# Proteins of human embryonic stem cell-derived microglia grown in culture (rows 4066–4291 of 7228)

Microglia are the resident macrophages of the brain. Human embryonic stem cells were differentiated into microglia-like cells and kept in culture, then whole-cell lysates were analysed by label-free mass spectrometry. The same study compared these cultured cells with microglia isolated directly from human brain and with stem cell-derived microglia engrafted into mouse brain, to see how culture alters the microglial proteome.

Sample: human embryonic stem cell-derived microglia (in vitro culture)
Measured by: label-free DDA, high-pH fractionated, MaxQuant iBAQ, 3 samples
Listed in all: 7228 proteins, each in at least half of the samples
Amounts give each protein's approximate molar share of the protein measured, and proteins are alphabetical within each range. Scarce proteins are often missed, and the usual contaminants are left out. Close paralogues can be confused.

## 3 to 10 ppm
AAAS [Q9NRG9]; ABCC1 [P33527]; ACAD8 [Q9UKU7]; ACSL5 [Q9ULC5]; ACTBL2 [Q562R1]; ADD1 [P35611]; AKAP8 [O43823]; AKT1S1 [Q96B36]; AP5M1 [Q9H0R1].
AP5Z1 [O43299]; ARFGEF2 [Q9Y6D5]; ARL2 [P36404]; ARMC9 [Q7Z3E5]; ARSD [P51689]; ASH2L [Q9UBL3]; ATG12 [O94817]; ATG13 [O75143]; ATG9A [Q7Z3C6].
BCAP29 [Q9UHQ4]; BCS1L [Q9Y276]; BLNK [Q8WV28]; BNIP2 [Q12982]; BNIP3L [O60238]; BOLA3 [Q53S33]; C2orf76 [Q3KRA6]; CAPN7 [Q9Y6W3]; CCDC9 [Q9Y3X0].
CCR1 [P32246]; CDC27 [P30260]; CEBPZ [Q03701]; CERS6 [Q6ZMG9]; CMTR2 [Q8IYT2]; CNOT7 [Q9UIV1]; COG3 [Q96JB2]; COG6 [Q9Y2V7]; COG7 [P83436].
COQ8A [Q8NI60]; COQ8B [Q96D53]; COX15 [Q7KZN9]; CSNK1G1 [Q9HCP0]; CTNNB1 [P35222]; CUTA [O60888]; CXCL16 [Q9H2A7]; DAP [P51397]; DDIT4L [Q96D03].
DDX24 [Q9GZR7]; DDX41 [Q9UJV9]; DEGS1 [O15121]; DGUOK [Q16854]; DLGAP4 [Q9Y2H0]; DNAAF10 [Q96MX6]; DNAJC17 [Q9NVM6]; DNAJC19 [Q96DA6]; DNAJC2 [Q99543].
DNMT1 [P26358]; DOCK7 [Q96N67]; DPYSL3 [Q14195]; DTNBP1 [Q96EV8]; DTX2 [Q86UW9]; EDC3 [Q96F86]; EFR3A [Q14156]; EGR2 [P11161]; ELAC2 [Q9BQ52].
EMILIN2 [Q9BXX0]; ENDOG [Q14249]; ENO3 [P13929]; ERC1 [Q8IUD2]; EXOSC10 [Q01780]; FAM118B [Q9BPY3]; FAM91A1 [Q658Y4]; FAS [P25445]; FBXO6 [Q9NRD1].
FGD3 [Q5JSP0]; FYCO1 [Q9BQS8]; GAS7 [O60861]; GATAD2A [Q86YP4]; GBP1 [P32455]; GDPGP1 [Q6ZNW5]; GGPS1 [O95749]; GTF2E2 [P29084]; GUF1 [Q8N442].
HDAC10 [Q969S8]; HDAC6 [Q9UBN7]; HLTF [Q14527]; HMGN5 [P82970]; HPS3 [Q969F9]; IGSF6 [O95976]; INPP1 [P49441]; IRAG2 [Q12912]; IRF2BPL [Q9H1B7].
IRF3 [Q14653]; ITGA4 [P13612]; ITPR1 [Q14643]; IWS1 [Q96ST2]; KCTD10 [Q9H3F6]; LARP7 [Q4G0J3]; LAS1L [Q9Y4W2]; LEO1 [Q8WVC0]; LPGAT1 [Q92604].
LRCH3 [Q96II8]; LRRC8A [Q8IWT6]; LZTFL1 [Q9NQ48]; MACROD1 [Q9BQ69]; MALT1 [Q9UDY8]; MCRIP1 [C9JLW8]; METTL1 [Q9UBP6]; METTL3 [Q86U44]; METTL9 [Q9H1A3].
MICALL1 [Q8N3F8]; MIF4GD [A9UHW6]; MITF [O75030]; MMGT1 [Q8N4V1]; MMRN2 [Q9H8L6]; MRM3 [Q9HC36]; MRPL38 [Q96DV4]; MRPL54 [Q6P161]; MRPS21 [P82921].
MSH2 [P43246]; MSRB2 [Q9Y3D2]; MTMR9 [Q96QG7]; MTOR [P42345]; NDE1 [Q9NXR1]; NDUFA1 [O15239]; NDUFAF7 [Q7L592]; NFATC2 [Q13469]; NKAP [Q8N5F7].
NOC4L [Q9BVI4]; NOP9 [Q86U38]; NUB1 [Q9Y5A7]; NUDCD3 [Q8IVD9]; NUP188 [Q5SRE5]; OSBPL1A [Q9BXW6]; PATL1 [Q86TB9]; PDE6D [O43924]; PDLIM1 [O00151].
PDP1 [Q9P0J1]; PHF6 [Q8IWS0]; PHGDH [O43175]; PHKG2 [P15735]; PHYH [O14832]; PHYKPL [Q8IUZ5]; PIK3CA [P42336]; PIK3R5 [Q8WYR1]; PLA2G4A [P47712].
PLEKHM2 [Q8IWE5]; POLR1D [P0DPB6]; PPM1H [Q9ULR3]; PPP2R5C [Q13362]; PPP4R2 [Q9NY27]; PRMT3 [O60678]; PSMG3 [Q9BT73]; PTGFRN [Q9P2B2]; PTPRA [P18433].
PTRH1 [Q86Y79]; PYCR2 [Q96C36]; QRICH1 [Q2TAL8]; RAB23 [Q9ULC3]; RAB34 [Q9BZG1]; RAF1 [P04049]; RANBP9 [Q96S59]; RBM15 [Q96T37]; RBM34 [P42696].
RBPJ [Q06330]; RFC2 [P35250]; RFC5 [P40937]; RGCC [Q9H4X1]; RNF113A [O15541]; RNF149 [Q8NC42]; RNF2 [Q99496]; RNF214 [Q8ND24]; RPP25 [Q9BUL9].
RPS6KB2 [Q9UBS0]; RRP9 [O43818]; SARAF [Q96BY9]; SCAF4 [O95104]; SCAF8 [Q9UPN6]; SELENOI [Q9C0D9]; SELENOO [Q9BVL4]; SEPHS2 [Q99611]; SETX [Q7Z333].
SLC25A22 [Q9H936]; SLC25A46 [Q96AG3]; SLC2A6 [Q9UGQ3]; SLC44A1 [Q8WWI5]; SLC7A6 [Q92536]; SLC8A1 [P32418]; SLC9A9 [Q8IVB4]; SLFN5 [Q08AF3]; SMC2 [O95347].
SMDT1 [Q9H4I9]; SMIM20 [Q8N5G0]; SNRNP27 [Q8WVK2]; SOWAHC [Q53LP3]; STARD10 [Q9Y365]; STK39 [Q9UEW8]; STRIP1 [Q5VSL9]; SYMPK [Q92797]; SYVN1 [Q86TM6].
TATDN1 [Q6P1N9]; TBC1D10A [Q9BXI6]; TBCC [Q15814]; TBL3 [Q12788]; TEX10 [Q9NXF1]; TGFBR1 [P36897]; TGFBRAP1 [Q8WUH2]; THOC1 [Q96FV9]; THOC7 [Q6I9Y2].
TMED8 [Q6PL24]; TMEM63B [Q5T3F8]; TMEM68 [Q96MH6]; TNKS1BP1 [Q9C0C2]; TRAF6 [Q9Y4K3]; TRMT2A [Q8IZ69]; TSSC4 [Q9Y5U2]; UBE2F [Q969M7]; UBE3C [Q15386].
UNK [Q9C0B0]; UQCC1 [Q9NVA1]; USP24 [Q9UPU5]; UTP11 [Q9Y3A2]; WDR36 [Q8NI36]; WDR43 [Q15061]; WDSUB1 [Q8N9V3]; XPNPEP3 [Q9NQH7]; YOD1 [Q5VVQ6].
ZC3HAV1L [Q96H79].